**Rattus norvegicus Dgkd Diacylglycerol kinase**

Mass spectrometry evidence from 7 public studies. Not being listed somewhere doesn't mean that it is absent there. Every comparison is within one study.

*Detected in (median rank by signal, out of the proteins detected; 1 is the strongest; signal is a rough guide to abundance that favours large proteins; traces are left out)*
frontal cortex [#2700 of 5800 (2 studies)]
cerebral cortex [#2600 of 3900 (1 study)]
medial prefrontal cortex [#3000 of 4500 (1 study)]
INS-1E cells [#4500 of 10000 (1 study)]
hippocampus [#4300 of 8500 (2 studies, 4000 to 4700)]

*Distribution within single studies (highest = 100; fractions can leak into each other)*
fractions of INS-1E cells: cytoplasm 100, whole 69, membranes 50, nucleus 31

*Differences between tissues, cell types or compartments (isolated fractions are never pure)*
Rattus norvegicus INS-1E cells | membrane fraction vs total lysate | 1.7-fold lower (n=3)
Rattus norvegicus INS-1E cells | nucleus vs total lysate | 2.3-fold lower (n=3)